NAR1 Cytosolic Fe-S cluster assembly factor NAR1 in Saccharomyces cerevisiae

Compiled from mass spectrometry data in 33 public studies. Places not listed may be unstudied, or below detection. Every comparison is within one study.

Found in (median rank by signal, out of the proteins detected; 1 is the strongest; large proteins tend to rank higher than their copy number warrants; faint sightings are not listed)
cultured cells	rank 2100 of 3800 (29 studies, middle half 1500 to 2300)

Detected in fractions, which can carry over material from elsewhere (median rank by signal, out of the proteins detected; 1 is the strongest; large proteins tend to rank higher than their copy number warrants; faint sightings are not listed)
cultured cells, 78,000 g pellet	rank 630 of 2800 (1 study)

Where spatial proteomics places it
cytosol	yeast cells

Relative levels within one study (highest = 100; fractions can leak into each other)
fractions of cultured cells: 78,000 g pellet 100, cytosol 46, 24,000 g pellet 34, 12,000 g pellet 14, down to 6,000 g pellet 5

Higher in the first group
Saccharomyces cerevisiae P1 strain colonies grown 4 days on GMA medium; whi2 deletion vs wild type: 1.6x (n=3)
Saccharomyces cerevisiae P1 strain colonies grown 4 days on GMA medium; psr1 psr2 double deletion vs wild type: 1.6x (n=3)
Saccharomyces cerevisiae cells; 2 h recovery vs YPE growth, wild type: 1.8x (n=3)
clarified lysate of Saccharomyces cerevisiae BY4742 cells from log-phase culture; desiccated and rehydrated soluble fraction vs total lysate: 1.5x (n=3)

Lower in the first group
wild-type Saccharomyces cerevisiae cells grown in SCD medium; tunicamycin (4 h) vs untreated: 2.6x (n=4)
wild-type Saccharomyces cerevisiae cells grown in SCD medium; tunicamycin (4 h) vs untreated, in rpn4 deletion cells: 2x (n=4)
Saccharomyces cerevisiae chemostat cultures at dilution rate 0.2 per hour; nitrogen limitation (C/N 30) vs carbon limitation: 1.6x (n=2)
Saccharomyces cerevisiae chemostat cultures at dilution rate 0.2 per hour; nitrogen limitation (C/N 50) vs carbon limitation: 2x (n=2)
Saccharomyces cerevisiae cells; 37 °C for 60 min vs 25 °C, Hsf1-depleted Msn2/4-deleted cells: quantified only in Mutant pellet 25C (n=3)

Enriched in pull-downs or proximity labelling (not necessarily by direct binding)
anti-FLAG pull-downs from Saccharomyces cerevisiae cells; FLAG-tagged Jlp2 pull-down vs HA-tagged Jlp2 control: 5.7x (n=4)

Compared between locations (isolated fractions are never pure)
Saccharomyces cerevisiae cells expressing Elo3 bait grown in SCD complete medium; Elo3-isolated ER membranes vs whole cell lysate: 2.6x lower (n=3)
Saccharomyces cerevisiae cells expressing Rtn1 bait grown in SCD complete medium; Rtn1-isolated ER membranes vs whole cell lysate: 2.5x lower (n=3)